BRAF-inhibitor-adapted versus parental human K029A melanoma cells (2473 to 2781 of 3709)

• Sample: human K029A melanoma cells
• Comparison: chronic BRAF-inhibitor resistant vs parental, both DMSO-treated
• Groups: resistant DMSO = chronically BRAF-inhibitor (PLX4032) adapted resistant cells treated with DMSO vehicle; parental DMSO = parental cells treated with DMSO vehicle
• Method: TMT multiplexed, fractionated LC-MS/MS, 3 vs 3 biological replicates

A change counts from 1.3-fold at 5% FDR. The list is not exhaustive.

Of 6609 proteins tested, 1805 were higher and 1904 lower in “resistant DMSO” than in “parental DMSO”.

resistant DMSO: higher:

| gene | protein id | factor | replicates agreeing | q |
| --- | --- | --- | --- | --- |
| GEMIN5 | Q8TEQ6 | 1.5× | 3/3 | 4e-08 |
| EI24 | O14681 | 1.5× | 3/3 | 2e-05 |
| SNX15 | Q9NRS6 | 1.5× | 3/3 | 6e-05 |
| CLP1 | E9PL17 | 1.5× | 3/3 | 2e-07 |
| CAAP1 | Q9H8G2 | 1.5× | 3/3 | 2e-07 |
| TYW3 | Q6IPR3 | 1.5× | 3/3 | 2e-06 |
| DARS2 | Q6PI48 | 1.5× | 3/3 | 4e-08 |
| C2CD3 | Q4AC94 | 1.5× | 3/3 | 1e-05 |
| LARP1B | A0A3B3ISF0 | 1.5× | 3/3 | 3e-07 |
| CSNK1G3 | Q9Y6M4 | 1.5× | 3/3 | 1e-06 |
| SUSD5 | O60279 | 1.5× | 3/3 | 3e-05 |
| ISG20L2 | Q9H9L3 | 1.5× | 3/3 | 7e-08 |
| RAB11FIP2 | Q7L804 | 1.5× | 3/3 | 4e-06 |
| ST3GAL4 | Q11206 | 1.5× | 3/3 | 3e-07 |
| NR3C1 | P04150 | 1.5× | 3/3 | 5e-08 |
| CCT2 | P78371 | 1.5× | 3/3 | 5e-08 |
| CIC | I3L2J0 | 1.5× | 3/3 | 1e-05 |
| DNAJB6 | A0A0J9YX62 | 1.5× | 3/3 | 3e-07 |
| NDUFS5 | O43920 | 1.5× | 3/3 | 5e-08 |
| CRNKL1 | Q9BZJ0 | 1.5× | 3/3 | 5e-08 |
| MED22 | Q15528 | 1.5× | 3/3 | 7e-05 |
| HYOU1 | Q9Y4L1 | 1.5× | 3/3 | 5e-08 |
| ARHGEF2 | V9GYM8 | 1.5× | 3/3 | 4e-08 |
| RIN3 | Q8TB24 | 1.5× | 3/3 | 2e-05 |
| RICTOR | Q6R327 | 1.5× | 3/3 | 6e-08 |
| TTC5 | Q8N0Z6 | 1.5× | 3/3 | 4e-07 |
| MRPL1 | Q9BYD6 | 1.5× | 3/3 | 2e-06 |
| GLUD1 | P00367 | 1.5× | 3/3 | 2e-07 |
| CEP55 | Q53EZ4 | 1.5× | 3/3 | 5e-08 |
| KIF11 | P52732 | 1.5× | 3/3 | 4e-08 |
| SIN3B | O75182 | 1.5× | 3/3 | 2e-05 |
| CMIP | Q8IY22 | 1.5× | 3/3 | 0.0001 |
| TAF9 | Q16594 | 1.5× | 3/3 | 1e-05 |
| C3orf38 | Q5JPI3 | 1.5× | 3/3 | 1e-07 |
| WDR89 | Q96FK6 | 1.5× | 3/3 | 9e-05 |
| MAT2A | P31153 | 1.5× | 3/3 | 5e-08 |
| TOP1 | P11387 | 1.5× | 3/3 | 6e-08 |
| NUMBL | Q9Y6R0 | 1.5× | 3/3 | 0.008 |
| OFD1 | O75665 | 1.5× | 3/3 | 1e-07 |
| PELP1 | C9JFV4 | 1.5× | 3/3 | 4e-08 |
| RAB20 | Q9NX57 | 1.5× | 3/3 | 2e-06 |
| BAG3 | O95817 | 1.5× | 3/3 | 6e-08 |
| ZFC3H1 | O60293 | 1.5× | 3/3 | 5e-08 |
| PITPNA | Q00169 | 1.5× | 3/3 | 4e-08 |
| P3H1 | Q32P28 | 1.5× | 3/3 | 7e-07 |
| ZC3H18 | E7ERS3 | 1.5× | 3/3 | 6e-08 |
| RNF126 | Q9BV68 | 1.5× | 3/3 | 4e-05 |
| DENND4C | Q5VZ89 | 1.5× | 3/3 | 6e-08 |
| HAUS8 | Q9BT25 | 1.5× | 3/3 | 6e-08 |
| UQCC4 | Q4G0I0 | 1.5× | 3/3 | 7e-06 |
| NEK1 | Q96PY6 | 1.5× | 3/3 | 5e-06 |
| NOSIP | A0A075B6F9 | 1.5× | 3/3 | 6e-07 |
| C9orf78 | Q9NZ63 | 1.5× | 3/3 | 6e-08 |
| ZCCHC4 | Q9H5U6 | 1.5× | 3/3 | 2e-05 |
| CCT6A | P40227 | 1.5× | 3/3 | 6e-08 |
| GAR1 | Q9NY12 | 1.5× | 3/3 | 3e-07 |
| UBAP2L | Q14157 | 1.5× | 3/3 | 5e-08 |
| PDLIM1 | O00151 | 1.5× | 3/3 | 6e-08 |
| TOMM40L | Q969M1 | 1.5× | 3/3 | 2e-06 |
| PIBF1 | Q8WXW3 | 1.5× | 3/3 | 1e-06 |
| NUDT21 | O43809 | 1.5× | 3/3 | 6e-08 |
| ETHE1 | O95571 | 1.5× | 3/3 | 3e-06 |
| ELAC2 | Q9BQ52 | 1.5× | 3/3 | 7e-08 |
| TSC22D4 | Q9Y3Q8 | 1.5× | 3/3 | 1e-05 |
| SLC35E1 | Q96K37 | 1.5× | 3/3 | 1e-05 |
| LTV1 | Q96GA3 | 1.5× | 3/3 | 1e-07 |
| TOMM34 | Q15785 | 1.5× | 3/3 | 1e-07 |
| TENT4B | Q8NDF8 | 1.5× | 3/3 | 2e-06 |
| BOD1 | Q96IK1 | 1.5× | 3/3 | 4e-06 |
| DDX11 | Q96FC9 | 1.5× | 3/3 | 2e-06 |
| RABEPK | Q7Z6M1 | 1.5× | 3/3 | 6e-08 |
| ALKBH1 | Q13686 | 1.5× | 3/3 | 5e-05 |
| QKI | Q96PU8 | 1.5× | 3/3 | 2e-07 |
| C8orf33 | Q9H7E9 | 1.5× | 3/3 | 6e-08 |
| ZMYND8 | Q9ULU4 | 1.5× | 3/3 | 7e-08 |
| RIMOC1 | A6NDU8 | 1.5× | 3/3 | 3e-06 |
| UBQLN4 | Q9NRR5 | 1.5× | 3/3 | 7e-08 |
| TCP11L1 | E9PJ55 | 1.5× | 3/3 | 4e-06 |
| BMPR1A | P36894 | 1.5× | 3/3 | 0.0001 |
| MNAT1 | P51948 | 1.5× | 3/3 | 8e-07 |
| RPF2 | Q9H7B2 | 1.5× | 3/3 | 6e-08 |
| MAP2K7 | O14733 | 1.5× | 3/3 | 7e-08 |
| PARP2 | Q9UGN5 | 1.5× | 3/3 | 1e-06 |
| CSNK2A2 | P19784 | 1.5× | 3/3 | 5e-08 |
| ELP6 | Q0PNE2 | 1.5× | 3/3 | 6e-05 |
| CLPTM1L | G5E9Z2 | 1.5× | 3/3 | 8e-08 |
| SLC19A1 | P41440 | 1.5× | 3/3 | 0.0001 |
| CNOT8 | Q9UFF9 | 1.5× | 3/3 | 3e-05 |
| CCT7 | Q99832 | 1.5× | 3/3 | 8e-08 |
| SMN1 | E7EQZ4 | 1.5× | 3/3 | 8e-05 |
| MED10 | Q9BTT4 | 1.5× | 3/3 | 3e-07 |
| EIF4A1 | P60842 | 1.5× | 3/3 | 8e-08 |
| LYPLA2 | O95372 | 1.5× | 3/3 | 8e-08 |
| ETF1 | P62495 | 1.5× | 3/3 | 8e-08 |
| PRKACA | P17612 | 1.5× | 3/3 | 3e-07 |
| DHX40 | Q8IX18 | 1.5× | 3/3 | 3e-07 |
| RTKN | Q9BST9 | 1.5× | 3/3 | 1e-06 |
| XPO4 | F2Z2X4 | 1.5× | 3/3 | 2e-07 |
| CAPNS1 | A0A0C4DGQ5 | 1.5× | 3/3 | 6e-08 |
| CRK | P46108 | 1.5× | 3/3 | 9e-08 |
| FBXO38 | Q6PIJ6 | 1.5× | 3/3 | 6e-05 |
| ITCH | Q96J02 | 1.5× | 3/3 | 9e-08 |
| ICE1 | Q9Y2F5 | 1.5× | 3/3 | 0.0003 |
| TGS1 | Q96RS0 | 1.5× | 3/3 | 5e-08 |
| ZNHIT6 | Q9NWK9 | 1.5× | 3/3 | 8e-08 |
| INF2 | Q27J81 | 1.5× | 3/3 | 9e-08 |
| CAMK4 | Q16566 | 1.5× | 3/3 | 9e-08 |
| PHAX | Q9H814 | 1.5× | 3/3 | 6e-08 |
| RIOK3 | O14730 | 1.5× | 3/3 | 2e-05 |
| RBMS3 | A0A1B0GUW5 | 1.5× | 3/3 | 1e-06 |
| NUP214 | P35658 | 1.5× | 3/3 | 8e-08 |
| UBR1 | Q8IWV7 | 1.5× | 3/3 | 1e-07 |
| MPHOSPH10 | O00566 | 1.5× | 3/3 | 8e-08 |
| NMRAL1 | Q9HBL8 | 1.5× | 3/3 | 6e-07 |
| PRKRIP1 | Q9H875 | 1.5× | 3/3 | 3e-07 |
| DBT | P11182 | 1.5× | 3/3 | 9e-08 |
| RPGR | Q92834 | 1.5× | 3/3 | 1e-05 |
| CLK2 | P49760 | 1.5× | 3/3 | 1e-05 |
| EBAG9 | O00559 | 1.5× | 3/3 | 8e-07 |
| MCMBP | Q9BTE3 | 1.5× | 3/3 | 1e-07 |
| THNSL1 | Q8IYQ7 | 1.5× | 3/3 | 7e-08 |
| CARM1 | Q86X55 | 1.5× | 3/3 | 1e-07 |
| EYA3 | Q99504 | 1.5× | 3/3 | 2e-07 |
| AGO2 | Q9UKV8 | 1.5× | 3/3 | 1e-07 |
| TUT7 | Q5VYS8 | 1.5× | 3/3 | 9e-08 |
| PDCD2L | Q9BRP1 | 1.5× | 3/3 | 5e-07 |
| ZNF800 | Q2TB10 | 1.5× | 3/3 | 8e-08 |
| CNOT4 | O95628 | 1.5× | 3/3 | 5e-06 |
| PSIP1 | O75475 | 1.5× | 3/3 | 1e-07 |
| CREG1 | A0A3B3IRL2 | 1.5× | 3/3 | 0.0002 |
| CFAP36 | Q96G28 | 1.5× | 3/3 | 2e-07 |
| PLOD3 | O60568 | 1.5× | 3/3 | 1e-07 |
| KPNA6 | O60684 | 1.5× | 3/3 | 2e-07 |
| CLNS1A | P54105 | 1.5× | 3/3 | 2e-05 |
| GLRX3 | O76003 | 1.5× | 3/3 | 1e-07 |
| ZSCAN25 | Q6NSZ9 | 1.5× | 3/3 | 6e-06 |
| CLCC1 | Q96S66 | 1.5× | 3/3 | 1e-07 |
| MYG1 | Q9HB07 | 1.5× | 3/3 | 3e-07 |
| FANCD2 | Q9BXW9 | 1.5× | 3/3 | 9e-08 |
| POLR3C | Q9BUI4 | 1.5× | 3/3 | 1e-07 |
| SNX27 | Q96L92 | 1.5× | 3/3 | 1e-07 |
| SHC1 | P29353 | 1.5× | 3/3 | 4e-07 |
| GABARAPL1 | Q9H0R8 | 1.5× | 3/3 | 6e-07 |
| CDC25C | P30307 | 1.5× | 3/3 | 8e-07 |
| BSG | P35613 | 1.5× | 3/3 | 1e-07 |
| TPRN | Q4KMQ1 | 1.5× | 3/3 | 0.001 |
| SSNA1 | O43805 | 1.5× | 3/3 | 6e-06 |
| DCUN1D3 | Q8IWE4 | 1.4× | 3/3 | 5e-05 |
| PPWD1 | Q96BP3 | 1.4× | 3/3 | 1e-07 |
| MCM3 | P25205 | 1.4× | 3/3 | 1e-07 |
| NR2F6 | P10588 | 1.4× | 3/3 | 8e-06 |
| PIGG | Q5H8A4 | 1.4× | 3/3 | 1e-05 |
| TNRC18 | H9KVB4 | 1.4× | 3/3 | 6e-07 |
| MAP3K7 | O43318 | 1.4× | 3/3 | 5e-07 |

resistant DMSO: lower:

| gene | accession | factor | replicates agreeing | q |
| --- | --- | --- | --- | --- |
| NPLOC4 | Q8TAT6 | 1.6× | 3/3 | 2e-08 |
| ZBTB9 | Q96C00 | 1.6× | 3/3 | 7e-06 |
| USP13 | Q92995 | 1.6× | 3/3 | 5e-05 |
| CSNK1E | P49674 | 1.6× | 3/3 | 6e-05 |
| ATP5PD | O75947 | 1.6× | 3/3 | 2e-08 |
| DDX24 | Q9GZR7 | 1.6× | 3/3 | 2e-08 |
| VEZT | Q9HBM0 | 1.6× | 3/3 | 0.0002 |
| PACS1 | Q6VY07 | 1.6× | 3/3 | 2e-06 |
| POLDIP3 | Q9BY77 | 1.6× | 3/3 | 2e-08 |
| TST | Q16762 | 1.6× | 3/3 | 3e-06 |
| SPR | P35270 | 1.6× | 3/3 | 2e-08 |
| GAPDHS | O14556 | 1.6× | 3/3 | 3e-07 |
| TRAF4 | Q9BUZ4 | 1.6× | 3/3 | 2e-08 |
| C18orf32 | Q8TCD1 | 1.6× | 3/3 | 1e-05 |
| ABCB7 | O75027 | 1.6× | 3/3 | 8e-07 |
| MED15 | Q96RN5 | 1.6× | 3/3 | 2e-07 |
| HSP90B1 | P14625 | 1.6× | 3/3 | 2e-08 |
| DUT | P33316 | 1.6× | 3/3 | 2e-08 |
| FUNDC2 | Q9BWH2 | 1.6× | 3/3 | 2e-08 |
| PPP6C | O00743 | 1.6× | 3/3 | 4e-08 |
| KIAA0930 | Q6ICG6 | 1.6× | 3/3 | 7e-06 |
| CHM | P24386 | 1.6× | 3/3 | 2e-08 |
| KRAS | P01116 | 1.6× | 3/3 | 1e-05 |
| RRBP1 | Q9P2E9 | 1.6× | 3/3 | 3e-08 |
| MMAB | Q96EY8 | 1.6× | 3/3 | 3e-08 |
| SLC1A5 | Q15758 | 1.6× | 3/3 | 5e-08 |
| ATF7 | P17544 | 1.6× | 3/3 | 0.0001 |
| DPYSL5 | Q9BPU6 | 1.6× | 3/3 | 3e-08 |
| MTIF3 | Q9H2K0 | 1.6× | 3/3 | 9e-08 |
| NEU1 | Q99519 | 1.6× | 3/3 | 0.0008 |
| DNPH1 | H0Y8X4 | 1.6× | 3/3 | 9e-08 |
| TTC38 | Q5R3I4 | 1.6× | 3/3 | 0.0002 |
| PIP4K2C | Q8TBX8 | 1.6× | 3/3 | 3e-08 |
| NUDT9 | Q9BW91 | 1.6× | 3/3 | 3e-08 |
| WDR7 | Q9Y4E6 | 1.6× | 3/3 | 2e-08 |
| CCPG1 | Q9ULG6 | 1.6× | 3/3 | 2e-06 |
| Mgu | P10746 | 1.6× | 3/3 | 1e-06 |
| PPP2R5D | Q14738 | 1.6× | 3/3 | 3e-08 |
| COQ8B | Q96D53 | 1.6× | 3/3 | 6e-08 |
| ANKRD28 | O15084 | 1.6× | 3/3 | 3e-08 |
| SMARCD2 | Q92925 | 1.6× | 3/3 | 2e-08 |
| FKBP5 | Q13451 | 1.6× | 3/3 | 2e-08 |
| SMPD4 | Q9NXE4 | 1.6× | 3/3 | 2e-08 |
| ZBTB24 | O43167 | 1.6× | 3/3 | 7e-05 |
| ERG28 | Q9UKR5 | 1.6× | 3/3 | 3e-05 |
| HPS6 | Q86YV9 | 1.6× | 3/3 | 5e-08 |
| CBS | P35520 | 1.6× | 3/3 | 3e-06 |
| SMARCAL1 | Q9NZC9 | 1.5× | 3/3 | 7e-08 |
| OTUD6B | A0A087X0W9 | 1.5× | 3/3 | 2e-06 |
| RERE | Q9P2R6 | 1.5× | 3/3 | 5e-06 |
| COX7A2L | O14548 | 1.5× | 3/3 | 3e-08 |
| SRPX | P78539 | 1.5× | 3/3 | 2e-05 |
| LONP2 | Q86WA8 | 1.5× | 3/3 | 3e-08 |
| FHL2 | A0A0A0MSG2 | 1.5× | 3/3 | 3e-08 |
| RNH1 | P13489 | 1.5× | 3/3 | 3e-08 |
| H1-4 | P10412 | 1.5× | 3/3 | 3e-08 |
| WDR11 | Q9BZH6 | 1.5× | 3/3 | 3e-08 |
| BCS1L | Q9Y276 | 1.5× | 3/3 | 1e-07 |
| RNF213 | A0A0A0MTR7 | 1.5× | 3/3 | 3e-08 |
| HMGB3 | O15347 | 1.5× | 3/3 | 3e-07 |
| DENND5B | Q6ZUT9 | 1.5× | 3/3 | 1e-07 |
| ACYP1 | G3V2U7 | 1.5× | 3/3 | 3e-08 |
| ALDH1B1 | P30837 | 1.5× | 3/3 | 3e-08 |
| HNRNPA3 | P51991 | 1.5× | 3/3 | 4e-07 |
| MGME1 | Q9BQP7 | 1.5× | 3/3 | 3e-08 |
| ZGPAT | Q8N5A5 | 1.5× | 3/3 | 4e-08 |
| OSGEP | Q9NPF4 | 1.5× | 3/3 | 9e-06 |
| CLTC | A0A087WVQ6 | 1.5× | 3/3 | 4e-08 |
| CHLSN | Q9BRJ6 | 1.5× | 3/3 | 4e-08 |
| MINDY3 | Q9H8M7 | 1.5× | 3/3 | 6e-06 |
| TECPR1 | Q7Z6L1 | 1.5× | 3/3 | 5e-05 |
| NARF | A0A088AWN8 | 1.5× | 3/3 | 0.0002 |
| NCKAP1 | Q9Y2A7 | 1.5× | 3/3 | 3e-08 |
| TBC1D2 | Q9BYX2 | 1.5× | 3/3 | 3e-07 |
| PTRH2 | J3KQ48 | 1.5× | 3/3 | 3e-08 |
| HMGN4 | O00479 | 1.5× | 3/3 | 4e-05 |
| KIF13B | Q9NQT8 | 1.5× | 3/3 | 1e-07 |
| MTPAP | Q9NVV4 | 1.5× | 3/3 | 3e-08 |
| USP36 | Q9P275 | 1.5× | 3/3 | 3e-07 |
| LIG3 | P49916 | 1.5× | 3/3 | 4e-08 |
| PPP3CB | P16298 | 1.5× | 3/3 | 2e-07 |
| MGMT | P16455 | 1.5× | 3/3 | 7e-08 |
| COMMD7 | Q86VX2 | 1.5× | 3/3 | 3e-06 |
| PAK2 | Q13177 | 1.5× | 3/3 | 4e-08 |
| PPP6R3 | Q5H9R7 | 1.5× | 3/3 | 3e-08 |
| KDM3A | F5H070 | 1.5× | 3/3 | 4e-08 |
| TOP2B | Q02880 | 1.5× | 3/3 | 4e-08 |
| ZCCHC17 | A0A087WXF8 | 1.5× | 3/3 | 3e-08 |
| NACC2 | Q96BF6 | 1.5× | 3/3 | 0.0002 |
| ARFGEF1 | Q9Y6D6 | 1.5× | 3/3 | 3e-08 |
| CLTA | P09496 | 1.5× | 3/3 | 4e-08 |
| NOL4L | A0A087X0N3 | 1.5× | 3/3 | 2e-07 |
| NGLY1 | Q96IV0 | 1.5× | 3/3 | 4e-08 |
| GMFB | P60983 | 1.5× | 3/3 | 5e-08 |
| TICAM2 | Q86XR7 | 1.5× | 3/3 | 2e-07 |
| ASAP2 | O43150 | 1.5× | 3/3 | 5e-07 |
| ATP5MF-PTCD1 | G3V325 | 1.5× | 3/3 | 8e-08 |
| RDX | P35241 | 1.5× | 3/3 | 4e-08 |
| ABCF3 | Q9NUQ8 | 1.5× | 3/3 | 3e-08 |
| PIEZO1 | Q92508 | 1.5× | 3/3 | 6e-05 |
| UBE2F | Q969M7 | 1.5× | 3/3 | 2e-06 |
| CD99L2 | Q8TCZ2 | 1.5× | 3/3 | 4e-06 |
| SECISBP2L | Q93073 | 1.5× | 3/3 | 3e-07 |
| NDUFAF4 | Q9P032 | 1.5× | 3/3 | 5e-08 |
| NFS1 | Q9Y697 | 1.5× | 3/3 | 5e-08 |
| ATP5MG | O75964 | 1.5× | 3/3 | 5e-08 |
| TBRG4 | Q969Z0 | 1.5× | 3/3 | 3e-08 |
| IBTK | Q9P2D0 | 1.5× | 3/3 | 5e-08 |
| MSN | P26038 | 1.5× | 3/3 | 4e-08 |
| LOC400499 | M0R1J3 | 1.5× | 3/3 | 1e-05 |
| GTPBP2 | Q9BX10 | 1.5× | 3/3 | 0.0002 |
| FAM98C | Q17RN3 | 1.5× | 3/3 | 5e-05 |
| DGUOK | Q16854 | 1.5× | 3/3 | 2e-07 |
| ATP11B | Q9Y2G3 | 1.5× | 3/3 | 8e-07 |
| MACO1 | Q8N5G2 | 1.5× | 3/3 | 4e-08 |
| FN1 | P02751 | 1.5× | 3/3 | 2e-07 |
| TTLL4 | Q14679 | 1.5× | 3/3 | 4e-06 |
| NUDT19 | A8MXV4 | 1.5× | 3/3 | 2e-06 |
| P4HA1 | P13674 | 1.5× | 3/3 | 5e-08 |
| XYLB | A0A3B3IRM4 | 1.5× | 3/3 | 9e-08 |
| HECTD4 | J3KPF0 | 1.5× | 3/3 | 1e-05 |
| ZDHHC2 | Q9UIJ5 | 1.5× | 3/3 | 2e-07 |
| TSPAN3 | O60637 | 1.5× | 3/3 | 7e-07 |
| SPG21 | Q9NZD8 | 1.5× | 3/3 | 5e-08 |
| SEC22A | Q96IW7 | 1.5× | 3/3 | 2e-05 |
| EML4 | Q9HC35 | 1.5× | 3/3 | 5e-08 |
| FLYWCH2 | Q96CP2 | 1.5× | 3/3 | 3e-07 |
| CENPP | Q6IPU0 | 1.5× | 3/3 | 2e-05 |
| GMPPB | Q9Y5P6 | 1.5× | 3/3 | 1e-05 |
| LGALS3BP | Q08380 | 1.5× | 3/3 | 5e-08 |
| ATP2A2 | P16615 | 1.5× | 3/3 | 6e-08 |
| GPRIN1 | Q7Z2K8 | 1.5× | 3/3 | 5e-08 |
| FAM76A | Q8TAV0 | 1.5× | 3/3 | 6e-08 |
| MAN1A1 | P33908 | 1.5× | 3/3 | 7e-07 |
| POLR2M | Q6EEV4 | 1.5× | 3/3 | 0.0004 |
| MID1IP1 | Q9NPA3 | 1.5× | 3/3 | 9e-08 |
| LRRFIP1 | Q32MZ4 | 1.5× | 3/3 | 6e-08 |
| CTNNA1 | P35221 | 1.5× | 3/3 | 4e-08 |
| ZNF280C | Q8ND82 | 1.5× | 3/3 | 7e-08 |
| TMEM38B | Q9NVV0 | 1.5× | 3/3 | 3e-05 |
| SLC33A1 | O00400 | 1.5× | 3/3 | 3e-06 |
| GMDS | O60547 | 1.5× | 3/3 | 1e-07 |
| VTI1A | Q96AJ9 | 1.5× | 3/3 | 1e-06 |
| CD276 | Q5ZPR3 | 1.5× | 3/3 | 2e-06 |
| GAMT | Q14353 | 1.5× | 3/3 | 1e-05 |
| ARL6IP5 | O75915 | 1.5× | 3/3 | 5e-07 |
| ZBTB8OS | A8K0B5 | 1.5× | 3/3 | 1e-06 |
| RGL2 | O15211 | 1.5× | 3/3 | 6e-05 |
| CDCA3 | Q99618 | 1.5× | 3/3 | 2e-07 |
| RMDN3 | Q96TC7 | 1.5× | 3/3 | 1e-07 |
| SLC12A9 | Q9BXP2 | 1.5× | 3/3 | 3e-06 |
| UBE2O | Q9C0C9 | 1.5× | 3/3 | 5e-08 |
| TMEM41A | Q96HV5 | 1.5× | 3/3 | 2e-05 |
| ANK2 | Q01484 | 1.5× | 3/3 | 8e-06 |
| ISCU | Q9H1K1 | 1.5× | 3/3 | 1e-06 |